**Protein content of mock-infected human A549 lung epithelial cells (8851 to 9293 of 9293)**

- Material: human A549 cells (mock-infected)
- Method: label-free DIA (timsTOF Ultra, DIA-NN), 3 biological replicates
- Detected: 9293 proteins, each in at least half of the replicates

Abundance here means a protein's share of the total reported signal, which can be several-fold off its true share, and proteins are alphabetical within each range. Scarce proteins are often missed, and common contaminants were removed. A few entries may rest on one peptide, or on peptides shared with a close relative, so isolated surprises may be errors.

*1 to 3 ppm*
- ABHD14A, Protein ABHD14A [Q9BUJ0]
- ACAP3, Arf-GAP with coiled-coil, ANK repeat and PH domain-containing protein 3 [Q96P50]
- ACSS3, Acyl-CoA synthetase short-chain family member 3, mitochondrial [Q9H6R3]
- ACVR1B, Activin receptor type-1B [P36896]
- ADAP1, Arf-GAP with dual PH domain-containing protein 1 [O75689]
- ADAT2, tRNA-specific adenosine deaminase 2 [Q7Z6V5]
- ADGRL1, Adhesion G protein-coupled receptor L1 [O94910]
- ADH4, All-trans-retinol dehydrogenase [NAD(+)] ADH4 [P08319]
- ADM, Pro-adrenomedullin [P35318]
- AGO4, Protein argonaute-4 [Q9HCK5]
- AIG1, Androgen-induced gene 1 protein [Q9NVV5]
- AJM1, Apical junction component 1 homolog [C9J069]
- AK7, Adenylate kinase 7 [Q96M32]
- ALG10/ALG10B, Dol-P-Glc:Glc(2)Man(9)GlcNAc(2)-PP-Dol alpha-1,2-glucosyltransferase [Q5BKT4]
- ALKBH7, Alpha-ketoglutarate-dependent dioxygenase alkB homolog 7, mitochondrial [Q9BT30]
- AMER1, APC membrane recruitment protein 1 [Q5JTC6]
- ANKRD13B, Ankyrin repeat domain-containing protein 13B [Q86YJ7]
- ANKRD13C, Ankyrin repeat domain-containing protein 13C [Q8N6S4]
- ANO8, Anoctamin-8 [Q9HCE9]
- ANXA9, Annexin A9 [O76027]
- APBA3, Amyloid-beta A4 precursor protein-binding family A member 3 [O96018]
- ASB8, Ankyrin repeat and SOCS box protein 8 [Q9H765]
- ATF3, Cyclic AMP-dependent transcription factor ATF-3 [P18847]
- ATG14, Beclin 1-associated autophagy-related key regulator [Q6ZNE5]
- ATP1A3, Sodium/potassium-transporting ATPase subunit alpha-3 [P13637]
- ATP6V1E2, V-type proton ATPase subunit E 2 [Q96A05]
- ATXN7L1, Ataxin-7-like protein 1 [Q9ULK2]
- B3GALT5, Beta-1,3-galactosyltransferase 5 [Q9Y2C3]
- B3GNT2, N-acetyllactosaminide beta-1,3-N-acetylglucosaminyltransferase 2 [Q9NY97]
- BAHD1, Bromo adjacent homology domain-containing 1 protein [Q8TBE0]
- BAIAP2L2, BAR/IMD domain-containing adapter protein 2-like 2 [Q6UXY1]
- BBS9, Protein PTHB1 [Q3SYG4]
- BCAS4, Breast carcinoma-amplified sequence 4 [Q8TDM0]
- BCL6, B-cell lymphoma 6 protein [P41182]
- BFAR, Bifunctional apoptosis regulator [Q9NZS9]
- BICRAL, BRD4-interacting chromatin-remodeling complex-associated protein-like [Q6AI39]
- BNC2, Zinc finger protein basonuclin-2 [Q6ZN30]
- BNIP3L, BCL2/adenovirus E1B 19 kDa protein-interacting protein 3-like [O60238]
- BSCL2, Seipin [Q96G97]
- BTBD2, BTB/POZ domain-containing protein 2 [Q9BX70]
- BTN3A2, Butyrophilin subfamily 3 member A2 [P78410]
- C1orf21, Uncharacterized protein C1orf21 [Q9H246]
- C1orf226, Uncharacterized protein C1orf226 [A1L170]
- C2orf72, Uncharacterized protein C2orf72 [A6NCS6]
- C4A, Complement C4-A [P0C0L4]
- CABLES2, CDK5 and ABL1 enzyme substrate 2 [Q9BTV7]
- CACNA1H, Voltage-dependent T-type calcium channel subunit alpha-1H [O95180]
- CAPRIN2, Caprin-2 [Q6IMN6]
- CASKIN1, Caskin-1 [Q8WXD9]
- CASTOR1, Cytosolic arginine sensor for mTORC1 subunit 1 [Q8WTX7]
- CASZ1, Zinc finger protein castor homolog 1 [Q86V15]
- CCDC34, Coiled-coil domain-containing protein 34 [Q96HJ3]
- CCDC69, Coiled-coil domain-containing protein 69 [A6NI79]
- CCHCR1, Coiled-coil alpha-helical rod protein 1 [Q8TD31]
- CDA, Cytidine deaminase [P32320]
- CDCA7, Cell division cycle-associated protein 7 [Q9BWT1]
- CDIN1, CDAN1-interacting nuclease 1 [Q9Y2V0]
- CDK18, Cyclin-dependent kinase 18 [Q07002]
- CDNF, Cerebral dopamine neurotrophic factor [Q49AH0]
- CDT1, DNA replication factor Cdt1 [Q9H211]
- CENPO, Centromere protein O [Q9BU64]
- CEP15, Centrosomal protein 15 [Q9HBI5]
- CEP63, Centrosomal protein of 63 kDa [Q96MT8]
- CFLAR, CASP8 and FADD-like apoptosis regulator [O15519]
- CHST11, Carbohydrate sulfotransferase 11 [Q9NPF2]
- CHST3, Carbohydrate sulfotransferase 3 [Q7LGC8]
- CLCN4, H(+)/Cl(-) exchange transporter 4 [P51793]
- CLEC2B, C-type lectin domain family 2 member B [Q92478]
- CMTM3, CKLF-like MARVEL transmembrane domain-containing protein 3 [Q96MX0]
- CNK3/IPCEF1, CNK3/IPCEF1 fusion protein [G9CGD6]
- CPA4, Carboxypeptidase A4 [Q9UI42]
- CPLANE1, Ciliogenesis and planar polarity effector 1 [Q9H799]
- CRACR2A, EF-hand calcium-binding domain-containing protein 4B [Q9BSW2]
- CRACR2B, EF-hand calcium-binding domain-containing protein 4A [Q8N4Y2]
- CRTC3, CREB-regulated transcription coactivator 3 [Q6UUV7]
- CSRNP2, Cysteine/serine-rich nuclear protein 2 [Q9H175]
- DENND2D, DENN domain-containing protein 2D [Q9H6A0]
- DGCR6, Protein DGCR6 [Q14129]
- DMPK, Myotonin-protein kinase [Q09013]
- DMTF1, Cyclin-D-binding Myb-like transcription factor 1 [Q9Y222]
- DNAAF11, Dynein axonemal assembly factor 11 [Q86X45]
- DOK1, Docking protein 1 [Q99704]
- DPEP1, Dipeptidase 1 [P16444]
- E2F5, Transcription factor E2F5 [Q15329]
- EAF1, ELL-associated factor 1 [Q96JC9]
- EDEM1, ER degradation-enhancing alpha-mannosidase-like protein 1 [Q92611]
- EFHC1, EF-hand domain-containing protein 1 [Q5JVL4]
- EFNB1, Ephrin-B1 [P98172]
- EHF, ETS homologous factor [Q9NZC4]
- EID1, EP300-interacting inhibitor of differentiation 1 [Q9Y6B2]
- ELFN2, Protein phosphatase 1 regulatory subunit 29 [Q5R3F8]
- ELOVL2, Very long chain fatty acid elongase 2 [Q9NXB9]
- ELOVL6, Very long chain fatty acid elongase 6 [Q9H5J4]
- ENC1, Ectoderm-neural cortex protein 1 [O14682]
- ETV4, ETS translocation variant 4 [P43268]
- F13A1, Coagulation factor XIII A chain [P00488]
- FAM200C, Protein FAM200C [Q8IZ13]
- FAM234B, Protein FAM234B [A2RU67]
- FAM8A1, Protein FAM8A1 [Q9UBU6]
- FASTK, Fas-activated serine/threonine kinase [Q14296]
- FBF1, Fas-binding factor 1 [Q8TES7]
- FBXL15, F-box/LRR-repeat protein 15 [Q9H469]
- FBXO36, F-box only protein 36 [Q8NEA4]
- FBXO46, F-box only protein 46 [Q6PJ61]
- FBXW5, F-box/WD repeat-containing protein 5 [Q969U6]
- FEM1C, Protein fem-1 homolog C [Q96JP0]
- FGFBP3, Fibroblast growth factor-binding protein 3 [Q8TAT2]
- FKTN, Ribitol-5-phosphate transferase FKTN [O75072]
- FOS, Protein c-Fos [P01100]
- FOXN3, Forkhead box protein N3 [O00409]
- FOXO3, Forkhead box protein O3 [O43524]
- FRS2, Fibroblast growth factor receptor substrate 2 [Q8WU20]
- FXYD5, FXYD domain-containing ion transport regulator 5 [Q96DB9]
- GAS6, Growth arrest-specific protein 6 [Q14393]
- GBP3, Guanylate-binding protein 3 [Q9H0R5]
- GBP4, Guanylate-binding protein 4 [Q96PP9]
- GCAT, 2-amino-3-ketobutyrate coenzyme A ligase, mitochondrial [O75600]
- GDPD3, Lysophospholipase D GDPD3 [Q7L5L3]
- GEM, GTP-binding protein GEM [P55040]
- GLCCI1, Glucocorticoid-induced transcript 1 protein [Q86VQ1]
- GLI1, Zinc finger protein GLI1 [P08151]
- GLIPR1, Glioma pathogenesis-related protein 1 [P48060]
- GLYCTK, Glycerate kinase [Q8IVS8]
- GNG4, Guanine nucleotide-binding protein G(I)/G(S)/G(O) subunit gamma-4 [P50150]
- GPR180, Integral membrane protein GPR180 [Q86V85]
- GTF2IRD2B, General transcription factor II-I repeat domain-containing protein 2B [Q6EKJ0]
- HAO1, 2-Hydroxyacid oxidase 1 [Q9UJM8]
- HAPSTR1, HUWE1-associated protein modifying stress responses 1 [Q14CZ0]
- HEMK1, MTRF1L release factor glutamine methyltransferase [Q9Y5R4]
- HGFAC, Hepatocyte growth factor activator serine protease [Q04756]
- HIF1A, Hypoxia-inducible factor 1-alpha [Q16665]
- HIPK1, Homeodomain-interacting protein kinase 1 [Q86Z02]
- HIVEP2, Transcription factor HIVEP2 [P31629]
- HLA-F, HLA class I histocompatibility antigen, alpha chain F [P30511]
- HNF4G, Hepatocyte nuclear factor 4-gamma [Q14541]
- HOXB3, Homeobox protein Hox-B3 [P14651]
- HRH1, Histamine H1 receptor [P35367]
- HROB, Homologous recombination OB-fold protein [Q8N3J3]
- HSF2, Heat shock factor protein 2 [Q03933]
- HYCC2, Hyccin 2 [Q8IXS8]
- HYI, Putative hydroxypyruvate isomerase [Q5T013]
- ICOSLG, ICOS ligand [O75144]
- ID1, DNA-binding protein inhibitor ID-1 [P41134]
- IFI44, Interferon-induced protein 44 [Q8TCB0]
- IGFBP2, Insulin-like growth factor-binding protein 2 [P18065]
- ILRUN, Protein ILRUN [Q9H6K1]
- ING5, Inhibitor of growth protein 5 [Q8WYH8]
- INSL4, Early placenta insulin-like peptide [Q14641]
- JPH2, Junctophilin-2 [Q9BR39]
- KDELR3, ER lumen protein-retaining receptor 3 [O43731]
- KDM5D, Lysine-specific demethylase 5D [Q9BY66]
- KIAA1958, Uncharacterized protein KIAA1958 [Q8N8K9]
- KIZ, Centrosomal protein kizuna [Q2M2Z5]
- KLC3, Kinesin light chain 3 [Q6P597]
- KLF4, Krueppel-like factor 4 [O43474]
- KLHL2, Kelch-like protein 2 [O95198]
- KNDC1, Kinase non-catalytic C-lobe domain-containing protein 1 [Q76NI1]
- KRBOX4, KRAB domain-containing protein 4 [Q5JUW0]
- LCA5, Lebercilin [Q86VQ0]
- LGR6, Leucine-rich repeat-containing G-protein coupled receptor 6 [Q9HBX8]
- LIMK2, LIM domain kinase 2 [P53671]
- LIN28B, Protein lin-28 homolog B [Q6ZN17]
- LIPT1, Lipoyl amidotransferase LIPT1, mitochondrial [Q9Y234]
- LRRC49, Leucine-rich repeat-containing protein 49 [Q8IUZ0]
- LTBP3, Latent-transforming growth factor beta-binding protein 3 [Q9NS15]
- LYNX1, Ly-6/neurotoxin-like protein 1 [P0DP58]
- LYRM9, LYR motif-containing protein 9 [A8MSI8]
- LYSMD1, LysM and putative peptidoglycan-binding domain-containing protein 1 [Q96S90]
- LYST, Lysosomal-trafficking regulator [Q99698]
- MAFF, Transcription factor MafF [Q9ULX9]
- MANEAL, Glycoprotein endo-alpha-1,2-mannosidase-like protein [Q5VSG8]
- MAP3K15, Mitogen-activated protein kinase kinase kinase 15 [Q6ZN16]
- MAPK8IP3, C-Jun-amino-terminal kinase-interacting protein 3 [Q9UPT6]
- MCM9, DNA helicase MCM9 [Q9NXL9]
- MCPH1, Microcephalin [Q8NEM0]
- MDFIC, MyoD family inhibitor domain-containing protein [Q9P1T7]
- MEIS1, Homeobox protein Meis1 [O00470]
- MEIS2, Homeobox protein Meis2 [O14770]
- MGAM, Maltase-glucoamylase [O43451]
- MIDN, Midnolin [Q504T8]
- MILR1, Allergin-1 [Q7Z6M3]
- MINDY4, Probable ubiquitin carboxyl-terminal hydrolase MINDY-4 [Q4G0A6]
- MITF, Microphthalmia-associated transcription factor [O75030]
- MPLKIP, M-phase-specific PLK1-interacting protein [Q8TAP9]
- MR1, Major histocompatibility complex class I-related protein 1 [Q95460]
- MRFAP1L2, MORF4 family associated protein 1 like 2 [B2RBV5]
- MRNIP, MRN complex-interacting protein [Q6NTE8]
- MSI1, RNA-binding protein Musashi homolog 1 [O43347]
- MT-CO3, Cytochrome c oxidase subunit 3 [P00414]
- MT-ND6, NADH-ubiquinone oxidoreductase chain 6 [P03923]
- MTBP, Mdm2-binding protein [Q96DY7]
- MUTYH, Adenine DNA glycosylase [Q9UIF7]
- MYNN, Myoneurin [Q9NPC7]
- MYPOP, Myb-related transcription factor, partner of profilin [Q86VE0]
- MYZAP, Myocardial zonula adherens protein [P0CAP1]
- NAA60, N-alpha-acetyltransferase 60 [Q9H7X0]
- NAPEPLD, N-acyl-phosphatidylethanolamine-hydrolyzing phospholipase D [Q6IQ20]
- NBPF9, NBPF family member NBPF9 [P0DPF3]
- NETO2, Neuropilin and tolloid-like protein 2 [Q8NC67]
- NICN1, Nicolin-1 [Q9BSH3]
- NINL, Ninein-like protein [Q9Y2I6]
- NKD1, Protein naked cuticle homolog 1 [Q969G9]
- NLGN4X/NLGN4Y, Neuroligin-4, X-linked [Q8N0W4]
- NOMO3/NOMO2, BOS complex subunit NOMO3 [P69849]
- NR1D1, Nuclear receptor subfamily 1 group D member 1 [P20393]
- NRSN2, Neurensin-2 [Q9GZP1]
- NT5C1A, Cytosolic 5'-nucleotidase 1A [Q9BXI3]
- ODC1, Ornithine decarboxylase [P11926]
- OGG1, N-glycosylase/DNA lyase [O15527]
- OLFML3, Olfactomedin-like protein 3 [Q9NRN5]
- OSER1, Oxidative stress-responsive serine-rich protein 1 [Q9NX31]
- OSGIN2, Oxidative stress-induced growth inhibitor 2 [Q9Y236]
- OTUD3, OTU domain-containing protein 3 [Q5T2D3]
- PACC1, Proton-activated chloride channel [Q9H813]
- PAM, Peptidyl-glycine alpha-amidating monooxygenase [P19021]
- PAOX, Peroxisomal N(1)-acetyl-spermine/spermidine oxidase [Q6QHF9]
- PARP3, Protein mono-ADP-ribosyltransferase PARP3 [Q9Y6F1]
- PAX6, Paired box protein Pax-6 [P26367]
- PCSK6, Proprotein convertase subtilisin/kexin type 6 [P29122]
- PDE10A, cAMP and cAMP-inhibited cGMP 3',5'-cyclic phosphodiesterase 10A [Q9Y233]
- PDE11A, Dual 3',5'-cyclic-AMP and -GMP phosphodiesterase 11A [Q9HCR9]
- PDE8B, High affinity cAMP-specific and IBMX-insensitive 3',5'-cyclic phosphodiesterase 8B [O95263]
- PDZK1, Na(+)/H(+) exchange regulatory cofactor NHE-RF3 [Q5T2W1]
- PEX26, Peroxisome assembly protein 26 [Q7Z412]
- PGAP1, GPI inositol-deacylase [Q75T13]
- PGAP6, Post-GPI attachment to proteins factor 6 [Q9HCN3]
- PGBD1, PiggyBac transposable element-derived protein 1 [Q96JS3]
- PIGQ, Phosphatidylinositol N-acetylglucosaminyltransferase subunit Q [Q9BRB3]
- PIMREG, Protein PIMREG [Q9BSJ6]
- PITX1, Pituitary homeobox 1 [P78337]
- PKIB, cAMP-dependent protein kinase inhibitor beta [Q9C010]
- PLCE1, 1-phosphatidylinositol 4,5-bisphosphate phosphodiesterase epsilon-1 [Q9P212]
- PLCXD3, PI-PLC X domain-containing protein 3 [Q63HM9]
- PLD6, Mitochondrial cardiolipin hydrolase [Q8N2A8]
- PLEKHG1, Pleckstrin homology domain-containing family G member 1 [Q9ULL1]
- PLEKHM3, Pleckstrin homology domain-containing family M member 3 [Q6ZWE6]
- POLM, DNA-directed DNA/RNA polymerase mu [Q9NP87]
- PPP1R15B, Protein phosphatase 1 regulatory subunit 15B [Q5SWA1]
- PPP1R3D, Protein phosphatase 1 regulatory subunit 3D [O95685]
- PPP1R3F, Protein phosphatase 1 regulatory subunit 3F [Q6ZSY5]
- PRELID1, PRELI domain-containing protein 1, mitochondrial [Q9Y255]
- PRKCE, Protein kinase C epsilon type [Q02156]
- PRKCH, Protein kinase C eta type [P24723]
- PRR36, Proline-rich protein 36 [Q9H6K5]
- PRXL2C, Peroxiredoxin-like 2C [Q7RTV5]
- PUS10, tRNA pseudouridine synthase Pus10 [Q3MIT2]
- PXMP4, Peroxisomal membrane protein 4 [Q9Y6I8]
- RAB38, Ras-related protein Rab-38 [P57729]
- RAD51D, DNA repair protein RAD51 homolog 4 [O75771]
- RASA4, Ras GTPase-activating protein 4 [O43374]
- RASSF1, Ras association domain-containing protein 1 [Q9NS23]
- RBFOX3, RNA binding protein fox-1 homolog 3 [A6NFN3]
- RBM18, Probable RNA-binding protein 18 [Q96H35]
- RCAN1, Calcipressin-1 [P53805]
- RCE1, CAAX prenyl protease 2 [Q9Y256]
- RGCC, Regulator of cell cycle RGCC [Q9H4X1]
- RILP, Rab-interacting lysosomal protein [Q96NA2]
- RIT1, GTP-binding protein Rit1 [Q92963]
- RND1, Rho-related GTP-binding protein Rho6 [Q92730]
- RNF115, E3 ubiquitin-protein ligase RNF115 [Q9Y4L5]
- RNF166, E3 ubiquitin-protein ligase RNF166 [Q96A37]
- RNF19A, E3 ubiquitin-protein ligase RNF19A [Q9NV58]
- RNF26, E3 ubiquitin-protein ligase RNF26 [Q9BY78]
- RNF34, E3 ubiquitin-protein ligase RNF34 [Q969K3]
- RNF4, E3 ubiquitin-protein ligase RNF4 [P78317]
- RRAGD, Ras-related GTP-binding protein D [Q9NQL2]
- RUBCN, Run domain Beclin-1-interacting and cysteine-rich domain-containing protein [Q92622]
- RUNX2, Runt-related transcription factor 2 [Q13950]
- SAMD11, Sterile alpha motif domain-containing protein 11 [Q96NU1]
- SAMD8, Sphingomyelin synthase-related protein 1 [Q96LT4]
- SCLT1, Sodium channel and clathrin linker 1 [Q96NL6]
- SCMH1, Polycomb protein SCMH1 [Q96GD3]
- SCNM1, Sodium channel modifier 1 [Q9BWG6]
- SELENOI, Ethanolaminephosphotransferase 1 [Q9C0D9]
- SEMA3B, Semaphorin-3B [Q13214]
- SGCE, Epsilon-sarcoglycan [O43556]
- SGO1, Shugoshin 1 [Q5FBB7]
- SGPP2, Sphingosine-1-phosphate phosphatase 2 [Q8IWX5]
- SH2D5, SH2 domain-containing protein 5 [Q6ZV89]
- SHISA4, Protein shisa-4 [Q96DD7]
- SIKE1, Suppressor of IKBKE 1 [Q9BRV8]
- SLAIN1, SLAIN motif-containing protein 1 [Q8ND83]
- SLC16A6, Monocarboxylate transporter 7 [O15403]
- SLC18B1, MFS-type transporter SLC18B1 [Q6NT16]
- SLC1A1, Excitatory amino acid transporter 3 [P43005]
- SLC35E2B, Solute carrier family 35 member E2B [P0CK96]
- SLC41A1, Solute carrier family 41 member 1 [Q8IVJ1]
- SLC43A2, Large neutral amino acids transporter small subunit 4 [Q8N370]
- SLC52A2, Solute carrier family 52, riboflavin transporter, member 2 [Q9HAB3]
- SLC9A2, Sodium/hydrogen exchanger 2 [Q9UBY0]
- SLCO4A1, Solute carrier organic anion transporter family member 4A1 [Q96BD0]
- SLIT3, Slit homolog 3 protein [O75094]
- SMOC1, SPARC-related modular calcium-binding protein 1 [Q9H4F8]
- SMUG1, Single-strand selective monofunctional uracil DNA glycosylase [Q53HV7]
- SNAP91, Clathrin coat assembly protein AP180 [O60641]
- SNAPC5, snRNA-activating protein complex subunit 5 [O75971]
- SOCS3, Suppressor of cytokine signaling 3 [O14543]
- SPATA13, Spermatogenesis-associated protein 13 [Q96N96]
- SPATA2L, Spermatogenesis-associated protein 2-like protein [Q8IUW3]
- SPIRE2, Protein spire homolog 2 [Q8WWL2]
- SPRY1, Protein sprouty homolog 1 [O43609]
- SS18L2, SS18-like protein 2 [Q9UHA2]
- ST6GAL1, Beta-galactoside alpha-2,6-sialyltransferase 1 [P15907]
- STAT5A, Signal transducer and activator of transcription 5A [P42229]
- STC1, Stanniocalcin-1 [P52823]
- STK32B, Serine/threonine-protein kinase 32B [Q9NY57]
- STON1, Stonin-1 [Q9Y6Q2]
- STRADB, STE20-related kinase adapter protein beta [Q9C0K7]
- SUSD1, Sushi domain-containing protein 1 [Q6UWL2]
- SYK, Tyrosine-protein kinase SYK [P43405]
- TAF1D, TATA box-binding protein-associated factor RNA polymerase I subunit D [Q9H5J8]
- TBC1D19, TBC1 domain family member 19 [Q8N5T2]
- TBC1D30, TBC1 domain family member 30 [Q9Y2I9]
- TBKBP1, TANK-binding kinase 1-binding protein 1 [A7MCY6]
- TEX9, Testis-expressed protein 9 [Q8N6V9]
- THAP1, THAP domain-containing protein 1 [Q9NVV9]
- TICAM1, TIR domain-containing adapter molecule 1 [Q8IUC6]
- TLE4, Transducin-like enhancer protein 4 [Q04727]
- TM4SF20, Transmembrane 4 L6 family member 20 [Q53R12]
- TMCO4, Transmembrane and coiled-coil domain-containing protein 4 [Q5TGY1]
- TMEM106C, Transmembrane protein 106C [Q9BVX2]
- TMEM134, Transmembrane protein 134 [Q9H6X4]
- TMEM164, Transmembrane protein 164 [Q5U3C3]
- TMEM175, Endosomal/lysosomal proton channel TMEM175 [Q9BSA9]
- TMEM39A, Transmembrane protein 39A [Q9NV64]
- TMEM44, Transmembrane protein 44 [Q2T9K0]
- TMEM50A, Transmembrane protein 50A [O95807]
- TMEM98, Transmembrane protein 98 [Q9Y2Y6]
- TNFAIP8L1, Tumor necrosis factor alpha-induced protein 8-like protein 1 [Q8WVP5]
- TNFSF10, Tumor necrosis factor ligand superfamily member 10 [P50591]
- TNFSF9, Tumor necrosis factor ligand superfamily member 9 [P41273]
- TNIK, TRAF2 and NCK-interacting protein kinase [Q9UKE5]
- TNK1, Non-receptor tyrosine-protein kinase TNK1 [Q13470]
- TNKS2, Poly [ADP-ribose] polymerase tankyrase-2 [Q9H2K2]
- TOX2, TOX high mobility group box family member 2 [Q96NM4]
- TP63, Tumor protein 63 [Q9H3D4]
- TPCN2, Two pore channel protein 2 [Q8NHX9]
- TRAF4, TNF receptor-associated factor 4 [Q9BUZ4]
- TRIB1, Tribbles homolog 1 [Q96RU8]
- TSHZ3, Teashirt homolog 3 [Q63HK5]
- TSPAN33, Tetraspanin-33 [Q86UF1]
- TSPAN5, Tetraspanin-5 [P62079]
- TSPYL2, Testis-specific Y-encoded-like protein 2 [Q9H2G4]
- TTC23, Tetratricopeptide repeat protein 23 [Q5W5X9]
- TTPA, Alpha-tocopherol transfer protein [P49638]
- TULP4, Tubby-related protein 4 [Q9NRJ4]
- UFSP1, Ufm1-specific protease 1 [Q6NVU6]
- ULBP2, UL16-binding protein 2 [Q9BZM5]
- ULK2, Serine/threonine-protein kinase ULK2 [Q8IYT8]
- USH1C, Harmonin [Q9Y6N9]
- USP43, Ubiquitin carboxyl-terminal hydrolase 43 [Q70EL4]
- USPL1, SUMO-specific isopeptidase USPL1 [Q5W0Q7]
- UST, Uronyl 2-sulfotransferase [Q9Y2C2]
- UTY, Histone demethylase UTY [O14607]
- VASN, Vasorin [Q6EMK4]
- WSB1, WD repeat and SOCS box-containing protein 1 [Q9Y6I7]
- YY1AP1, YY1-associated protein 1 [Q9H869]
- ZBTB5, Zinc finger and BTB domain-containing protein 5 [O15062]
- ZC3H12C, Probable ribonuclease ZC3H12C [Q9C0D7]
- ZC3H3, Zinc finger CCCH domain-containing protein 3 [Q8IXZ2]
- ZC3H8, Zinc finger CCCH domain-containing protein 8 [Q8N5P1]
- ZC4H2, Zinc finger C4H2 domain-containing protein [Q9NQZ6]
- ZCCHC10, Zinc finger CCHC domain-containing protein 10 [Q8TBK6]
- ZCCHC14, Zinc finger CCHC domain-containing protein 14 [Q8WYQ9]
- ZFAT, Zinc finger protein ZFAT [Q9P243]
- ZFHX4, Zinc finger homeobox protein 4 [Q86UP3]
- ZFP1, Zinc finger protein 1 homolog [Q6P2D0]
- ZFP30, Zinc finger protein 30 homolog [Q9Y2G7]
- ZKSCAN2, Zinc finger protein with KRAB and SCAN domains 2 [Q63HK3]
- ZMYM6, Zinc finger MYM-type protein 6 [O95789]
- ZMYND19, Zinc finger MYND domain-containing protein 19 [Q96E35]
- ZNF12, Zinc finger protein 12 [P17014]
- ZNF121, Zinc finger protein 121 [P58317]
- ZNF124, Zinc finger protein 124 [Q15973]
- ZNF195, Zinc finger protein 195 [O14628]
- ZNF274, Neurotrophin receptor-interacting factor homolog [Q96GC6]
- ZNF276, Zinc finger protein 276 [Q8N554]
- ZNF3, Zinc finger protein 3 [P17036]
- ZNF316, Zinc finger protein 316 [A6NFI3]
- ZNF331, Zinc finger protein 331 [Q9NQX6]
- ZNF335, Zinc finger protein 335 [Q9H4Z2]
- ZNF397, Zinc finger protein 397 [Q8NF99]
- ZNF529, Zinc finger protein 529 [Q6P280]
- ZNF567, Zinc finger protein 567 [Q8N184]
- ZNF584, Zinc finger protein 584 [Q8IVC4]
- ZNF627, Zinc finger protein 627 [Q7L945]
- ZNF7, Zinc finger protein 7 [P17097]
- ZNF747, Zinc finger protein 747 [Q9BV97]
- ZNF773, Zinc finger protein 773 [Q6PK81]
- ZNF776, Zinc finger protein 776 [Q68DI1]
- ZNF839, Zinc finger protein 839 [A8K0R7]
- ZSCAN2, Zinc finger and SCAN domain-containing protein 2 [Q7Z7L9]
- ZSCAN21, Zinc finger and SCAN domain-containing protein 21 [Q9Y5A6]
- ZSCAN25, Zinc finger and SCAN domain-containing protein 25 [Q6NSZ9]
- ZSCAN29, Zinc finger and SCAN domain-containing protein 29 [Q8IWY8]
- ZSCAN5A, Zinc finger and SCAN domain-containing protein 5A [Q9BUG6]

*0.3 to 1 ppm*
- ABLIM3, Actin-binding LIM protein 3 [O94929]
- ACY3, N-acyl-aromatic-L-amino acid amidohydrolase (carboxylate-forming) [Q96HD9]
- AIF1L, Allograft inflammatory factor 1-like [Q9BQI0]
- ANAPC13, Anaphase-promoting complex subunit 13 [Q9BS18]
- ANKRD20A1, Ankyrin repeat domain-containing protein 20A1 [Q5TYW2]
- ATF7IP2, Activating transcription factor 7-interacting protein 2 [Q5U623]
- CAMTA2, Calmodulin-binding transcription activator 2 [O94983]
- CRYBG1, Beta/gamma crystallin domain-containing protein 1 [Q9Y4K1]
- DPF1, Zinc finger protein neuro-d4 [Q92782]
- DUSP22, Dual specificity protein phosphatase 22 [Q9NRW4]
- E2F7, Transcription factor E2F7 [Q96AV8]
- EEF1AKMT3, EEF1A lysine methyltransferase 3 [Q96AZ1]
- ESAM, Endothelial cell-selective adhesion molecule [Q96AP7]
- EVC2, Limbin [Q86UK5]
- EXOC3L4, Exocyst complex component 3-like protein 4 [Q17RC7]
- FOXC1, Forkhead box protein C1 [Q12948]
- HACD4, Very-long-chain (3R)-3-hydroxyacyl-CoA dehydratase 4 [Q5VWC8]
- IL1R1, Interleukin-1 receptor type 1 [P14778]
- INSIG2, Insulin-induced gene 2 protein [Q9Y5U4]
- KCTD17, BTB/POZ domain-containing protein KCTD17 [Q8N5Z5]
- KDM4D, Lysine-specific demethylase 4D [Q6B0I6]
- MAPK11, Mitogen-activated protein kinase 11 [Q15759]
- MCOLN3, Mucolipin-3 [Q8TDD5]
- PHTF2, Protein PHTF2 [Q8N3S3]
- PLD5, Inactive phospholipase D5 [Q8N7P1]
- PPRC1, Peroxisome proliferator-activated receptor gamma coactivator-related protein 1 [Q5VV67]
- PSENEN, Gamma-secretase subunit PEN-2 [Q9NZ42]
- REEP2, Receptor expression-enhancing protein 2 [Q9BRK0]
- RNF217, E3 ubiquitin-protein ligase RNF217 [Q8TC41]
- RSAD2, S-adenosylmethionine-dependent nucleotide dehydratase RSAD2 [Q8WXG1]
- SGK1, Serine/threonine-protein kinase Sgk1 [O00141]
- SH3RF3, E3 ubiquitin-protein ligase SH3RF3 [Q8TEJ3]
- SLC25A23, Mitochondrial adenyl nucleotide antiporter SLC25A23 [Q9BV35]
- SLC25A30, Kidney mitochondrial carrier protein 1 [Q5SVS4]
- SLC37A3, Sugar phosphate exchanger 3 [Q8NCC5]
- SLC39A13, Zinc transporter ZIP13 [Q96H72]
- SLC4A8, Electroneutral sodium bicarbonate exchanger 1 [Q2Y0W8]
- SLF1, SMC5-SMC6 complex localization factor protein 1 [Q9BQI6]
- SNCB, Beta-synuclein [Q16143]
- TCN2, Transcobalamin-2 [P20062]
- WSB2, WD repeat and SOCS box-containing protein 2 [Q9NYS7]
- YBX2, Y-box-binding protein 2 [Q9Y2T7]
- YPEL1, Protein yippee-like 1 [O60688]
- ZBTB24, Zinc finger and BTB domain-containing protein 24 [O43167]
- ZFPM1, Zinc finger protein ZFPM1 [Q8IX07]
- ZNF805, Zinc finger protein 805 [Q5CZA5]
- ZXDC, Zinc finger protein ZXDC [Q2QGD7]